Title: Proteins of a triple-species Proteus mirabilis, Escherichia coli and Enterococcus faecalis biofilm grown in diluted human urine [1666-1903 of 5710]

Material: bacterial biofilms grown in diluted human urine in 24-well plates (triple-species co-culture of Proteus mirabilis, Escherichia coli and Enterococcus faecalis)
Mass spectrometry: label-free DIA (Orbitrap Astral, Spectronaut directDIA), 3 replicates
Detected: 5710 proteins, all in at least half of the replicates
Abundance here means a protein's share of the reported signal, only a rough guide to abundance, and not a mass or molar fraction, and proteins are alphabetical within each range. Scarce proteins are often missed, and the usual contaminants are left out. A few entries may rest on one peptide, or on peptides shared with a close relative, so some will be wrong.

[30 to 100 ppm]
Shikimate dehydrogenase (NADP(+)) (aroE) from Proteus mirabilis
ATP synthase gamma chain (atpG) from Enterococcus faecalis
Pimeloyl-[acyl-carrier protein] methyl ester esterase (bioH) from Proteus mirabilis
Sulfite reductase [NADPH] hemoprotein beta-component (cysI) from Proteus mirabilis
D-cysteine desulfhydrase (dcyD) from Escherichia coli
D-erythrose-4-phosphate dehydrogenase (epd) from Proteus mirabilis
Formate--tetrahydrofolate ligase (fhs) from Proteus mirabilis
Methionyl-tRNA formyltransferase (fmt) from Escherichia coli
Fructose-6-phosphate aldolase 1 (fsaA) from Escherichia coli
High frequency lysogenization protein HflD homolog (hflD) from Proteus mirabilis
Histidine biosynthesis bifunctional protein HisB (hisB) from Escherichia coli
ATP phosphoribosyltransferase (hisG) from Proteus mirabilis
Protease HtpX (htpX) from Proteus mirabilis
Enterobactin C-glucosyltransferase (iroB) from Escherichia coli
Met repressor (metJ) from Proteus mirabilis
Methylglyoxal synthase (mgsA) from Enterococcus faecalis
tRNA-2-methylthio-N(6)-dimethylallyladenosine synthase (miaB) from Proteus mirabilis
tRNA uridine 5-carboxymethylaminomethyl modification enzyme MnmG (mnmG) from Proteus mirabilis
Mannitol-specific phosphotransferase enzyme IIA component (mtlF) from Enterococcus faecalis
Na(+)-translocating NADH-quinone reductase subunit E (nqrE) from Proteus mirabilis
NADH-quinone oxidoreductase subunit G (nuoG) from Escherichia coli
NADH-quinone oxidoreductase subunit N (nuoN) from Proteus mirabilis
Pyridoxine/pyridoxamine 5'-phosphate oxidase (pdxH) from Proteus mirabilis
Glutamate 5-kinase (proB) from Proteus mirabilis
ATP-dependent RNA helicase RhlB (rhlB) from Proteus mirabilis
GTP cyclohydrolase-2 (ribA) from Proteus mirabilis
Large ribosomal subunit protein uL30 (rpmD) from Proteus mirabilis
Small ribosomal subunit protein uS19 (rpsS) from Proteus mirabilis
Ribosomal RNA small subunit methyltransferase A (rsmA) from Proteus mirabilis
L-seryl-tRNA(Sec) selenium transferase (selA) from Proteus mirabilis
Negative modulator of initiation of replication (seqA) from Proteus mirabilis
3-octaprenyl-4-hydroxybenzoate carboxy-lyase (ubiD) from Proteus mirabilis
UvrABC system protein B (uvrB) from Proteus mirabilis
WP_000013141.1
nitrate reductase subunit alpha (WP_000032955.1)
30S ribosomal protein S15 (WP_000059466.1)
NADH-quinone oxidoreductase subunit NuoA (WP_000062997.1)
copper-exporting P-type ATPase CopA (WP_000083983.1)
transcriptional regulator (WP_000091466.1)
colanic acid biosynthesis phosphomannomutase CpsG (WP_000096784.1)
glutamine-hydrolyzing GMP synthase (WP_000138282.1)
cysteine desulfurase SufS (WP_000144571.1)
23S rRNA (uridine(2552)-2'-O)-methyltransferase RlmE (WP_000145975.1)
glutathione-disulfide reductase (WP_000160795.1)
SsrA-binding protein SmpB (WP_000162574.1)
glucokinase (WP_000170355.1)
nitroreductase NfsA (WP_000189167.1)
STY4534 family ICE replication protein (WP_000202155.1)
3-hydroxyacyl-ACP dehydratase FabZ (WP_000210739.1)
DUF2569 domain-containing protein (WP_000214176.1)
putative selenium delivery protein YdfZ (WP_000214712.1)
2-amino-4-hydroxy-6-hydroxymethyldihydropteridine diphosphokinase (WP_000215151.1)
glucose-1-phosphate adenylyltransferase (WP_000253975.1)
galactofuranose ABC transporter substrate-binding protein YtfQ (WP_000265946.1)
fructosamine kinase family protein (WP_000267670.1)
MDR efflux pump AcrAB transcriptional activator RobA (WP_000371658.1)
DNA-binding protein YbiB (WP_000386565.1)
L-asparaginase 2 (WP_000394106.1)
PTS N-acetylgalactosamine transporter subunit IIC (WP_000406214.1)
adenylosuccinate lyase (WP_000423742.1)
RNA polymerase sigma factor RpoD (WP_000437380.1)
DUF496 family protein (WP_000450409.1)
signal recognition particle protein (WP_000460035.1)
phosphocarrier protein Hpr (WP_000487600.1)
redox-regulated ATPase YchF (WP_000505872.1)
L-fucose:H+ symporter permease (WP_000528587.1)
acyl-ACP--UDP-N-acetylglucosamine O-acyltransferase (WP_000565966.1)
GGDEF domain-containing protein (WP_000621385.1)
mannitol-1-phosphate 5-dehydrogenase (WP_000645420.1)
serine protease inhibitor ecotin (WP_000712252.1)
OB fold stress tolerance protein YgiW (WP_000712665.1)
YfeK family protein (WP_000719965.1)
spermidine/putrescine ABC transporter substrate-binding protein PotD (WP_000759310.1)
tRNA (guanosine(46)-N7)-methyltransferase TrmB (WP_000786915.1)
peptide chain release factor 1 (WP_000804726.1)
ribulose-phosphate 3-epimerase (WP_000816280.1)
S-(hydroxymethyl)glutathione dehydrogenase (WP_000842109.1)
replication initiation negative regulator SeqA (WP_000848387.1)
tagaturonate reductase (WP_000854660.1)
cysteine--tRNA ligase (WP_000912345.1)
protease HtpX (WP_000984517.1)
alpha-galactosidase (WP_000986622.1)
tRNA/rRNA methyltransferase (WP_000997423.1)
NIS family aerobactin synthetase IucC (WP_001015709.1)
addiction module toxin, GnsA/GnsB family (WP_001019207.1)
thioredoxin-dependent thiol peroxidase (WP_001068682.1)
YgeY family selenium metabolism-linked hydrolase (WP_001107125.1)
histidine--tRNA ligase (WP_001107167.1)
salmochelin/enterobactin export ABC transporter IroC (WP_001111200.1)
Si-specific NAD(P)(+) transhydrogenase (WP_001120806.1)
GTP cyclohydrolase I FolE (WP_001139613.1)
50S ribosomal protein L30 (WP_001140433.1)
YccJ family protein (WP_001143120.1)
transcription elongation factor GreA (WP_001148001.1)
bifunctional thioredoxin/glutathione peroxidase (WP_001154183.1)
glycine--tRNA ligase subunit alpha (WP_001168544.1)
omptin family outer membrane protease OmpT (WP_001201849.1)
glycine C-acetyltransferase (WP_001213845.1)
siderophore salmochelin receptor IroN (WP_001222189.1)
pentaheme c-type cytochrome TorC (WP_001230247.1)
dCTP deaminase (WP_001234777.1)
bifunctional aspartate kinase/homoserine dehydrogenase I (WP_001264710.1)
UDP-glucose 4-epimerase GalE (WP_001265443.1)
glutamine--tRNA ligase (WP_001287134.1)
N(6)-hydroxylysine O-acetyltransferase IucB (WP_001287497.1)
transcription termination/antitermination protein NusG (WP_001287521.1)
glutathione S-transferase GstB (WP_001295292.1)
sulfatase (WP_001296072.1)
colibactin biosynthesis aminomalonyl-acyl carrier protein ClbE (WP_001297917.1)
mannose-1-phosphate guanyltransferase (WP_001297922.1)
superoxide dismutase (WP_001298528.1)
pyrroline-5-carboxylate reductase (WP_001304841.1)
50S ribosomal protein L3 N(5)-glutamine methyltransferase (WP_001305196.1)
recombination-associated protein RdgC (WP_001366457.1)
heavy metal-associated domain-containing protein (WP_002355215.1)
GNAT family N-acetyltransferase (WP_002355539.1)
5-bromo-4-chloroindolyl phosphate hydrolysis family protein (WP_002356448.1)
tRNA (adenosine(37)-N6)-threonylcarbamoyltransferase complex dimerization subunit type 1 TsaB (WP_002356660.1)
PspC domain-containing protein (WP_002357306.1)
Fur family transcriptional regulator (WP_002357560.1)
DnaD domain protein (WP_002357986.1)
6-phospho-beta-glucosidase GenA (WP_002358345.1)
cell division protein SepF (WP_002358891.1)
branched-chain amino acid transport system II carrier protein (WP_002361550.1)
acetyl-CoA carboxylase biotin carboxyl carrier protein subunit (WP_002363547.1)
DUF3013 family protein (WP_002381745.1)
GNAT family N-acetyltransferase (WP_002381760.1)
WP_002394905.1
WP_002408743.1
WP_002413764.1
OprD family outer membrane porin (WP_004242576.1)
molecular chaperone (WP_004242698.1)
NAD(P)H nitroreductase (WP_004243260.1)
MipA/OmpV family protein (WP_004243270.1)
DUF4878 domain-containing protein (WP_004243305.1)
spermidine N1-acetyltransferase (WP_004243436.1)
Kdo(2)-lipid IV(A) acyltransferase (WP_004243585.1)
response regulator transcription factor (WP_004243597.1)
cell division protein DedD (WP_004243732.1)
Dyp-type peroxidase (WP_004243807.1)
sigma-E factor regulatory protein RseB (WP_004243896.1)
5-dehydro-4-deoxy-D-glucuronate isomerase (WP_004244203.1)
transcriptional repressor AgaR (WP_004244214.1)
SPFH domain-containing protein (WP_004244263.1)
molybdate ABC transporter ATP-binding protein ModF (WP_004244444.1)
transcriptional regulator CecR (WP_004244482.1)
GTP cyclohydrolase I FolE (WP_004244504.1)
lipid A ABC transporter ATP-binding protein/permease MsbA (WP_004244589.1)
CoA-binding protein (WP_004244690.1)
23S rRNA pseudouridine(1911/1915/1917) synthase RluD (WP_004244761.1)
ribosome-associated translation inhibitor RaiA (WP_004244763.1)
carbon storage regulator CsrA (WP_004244778.1)
AbgT family transporter (WP_004244916.1)
YetF domain-containing protein (WP_004244944.1)
cupredoxin domain-containing protein (WP_004245024.1)
PAS domain-containing protein (WP_004245045.1)
hydrogenase expression/formation protein HypE (WP_004245176.1)
anaerobic glycerol-3-phosphate dehydrogenase subunit A (WP_004245405.1)
acyl-ACP--UDP-N-acetylglucosamine O-acyltransferase (WP_004245460.1)
thymidylate synthase (WP_004245521.1)
type 3 dihydrofolate reductase (WP_004245545.1)
CYTH domain-containing protein (WP_004245571.1)
TerD family protein (WP_004245603.1)
HpcH/HpaI aldolase/citrate lyase family protein (WP_004245614.1)
anaerobic C4-dicarboxylate transporter (WP_004245722.1)
hypothetical protein (WP_004245785.1)
glutamate/aspartate ABC transporter permease GltK (WP_004246042.1)
gamma-glutamylcyclotransferase (WP_004246264.1)
ribosome rescue GTPase HflX (WP_004246290.1)
dUTP diphosphatase (WP_004246490.1)
cation acetate symporter (WP_004246620.1)
inorganic phosphate transporter PitA (WP_004246659.1)
DeoR/GlpR family transcriptional regulator (WP_004246753.1)
phosphate ABC transporter ATP-binding protein PstB (WP_004246787.1)
YjaG family protein (WP_004246921.1)
preprotein translocase subunit SecY (WP_004246943.1)
23S rRNA pseudouridine(955/2504/2580) synthase RluC (WP_004247076.1)
dTMP kinase (WP_004247091.1)
Tm-1-like ATP-binding domain-containing protein (WP_004247258.1)
DASS family sodium-coupled anion symporter (WP_004247295.1)
MR/P fimbria usher protein MrpC (WP_004247328.1)
hypothetical protein (WP_004247976.1)
YcgL domain-containing protein (WP_004247993.1)
ATP-binding protein (WP_004248199.1)
class II fructose-bisphosphatase (WP_004248255.1)
phospholipid-binding lipoprotein MlaA (WP_004248410.1)
DNA polymerase III subunit alpha (WP_004248711.1)
ribosome biogenesis factor YjgA (WP_004248913.1)
hydrogenase 2 large subunit (WP_004248989.1)
ABC transporter substrate-binding protein (WP_004249074.1)
dipeptide ABC transporter ATP-binding subunit DppF (WP_004249101.1)
Hcp family type VI secretion system effector (WP_004249111.1)
excinuclease ABC subunit UvrA (WP_004249165.1)
citrate:proton symporter (WP_004249424.1)
sugar phosphate isomerase/epimerase family protein (WP_004249599.1)
miniconductance mechanosensitive channel MscM (WP_004249643.1)
glucose-1-phosphate thymidylyltransferase RfbA (WP_004249667.1)
DNA-binding transcriptional regulator CytR (WP_004249710.1)
glycosyltransferase (WP_004249931.1)
DUF411 domain-containing protein (WP_004249975.1)
C4-dicarboxylate transporter DcuC (WP_004252125.1)
acyl-CoA thioesterase II (WP_012367483.1)
WP_012367565.1
nicotinamide-nucleotide amidase (WP_012367572.1)
S-(hydroxymethyl)glutathione dehydrogenase/class III alcohol dehydrogenase (WP_012367592.1)
ATP-dependent RNA helicase RhlE (WP_012367680.1)
WP_012367699.1
WP_012367705.1
replication-associated recombination protein A (WP_012367706.1)
WP_012367716.1
WP_012367721.1
WP_012367935.1
WP_012367964.1
NAD-dependent epimerase (WP_012368012.1)
alanine racemase (WP_012368107.1)
tRNA (cytosine(32)/uridine(32)-2'-O)-methyltransferase TrmJ (WP_012368128.1)
WP_012368163.1
WP_012368177.1
SAM-dependent methyltransferase TehB (WP_012368253.1)
multifunctional acyl-CoA thioesterase I/protease I/lysophospholipase L1 (WP_012368271.1)
WP_012368299.1
WP_012368312.1
DEAD/DEAH box helicase (WP_012368391.1)
WP_012368499.1
DNA polymerase I (WP_012368519.1)
WP_012368663.1
WP_012368669.1
fatty acid oxidation complex subunit alpha FadB (WP_012368793.1)
WP_012368798.1
WP_014525041.1
selenate/tellurate reductase subunit YnfF (WP_016265898.1)
DEAD/DEAH family ATP-dependent RNA helicase (WP_026090516.1)
WP_033591694.1
WP_041161637.1
WP_041707091.1
Exodeoxyribonuclease 7 large subunit (xseA) from Proteus mirabilis
Replication initiation control protein YabA (yabA) from Enterococcus faecalis
Uncharacterized protein YmdF (ymdF) from Escherichia coli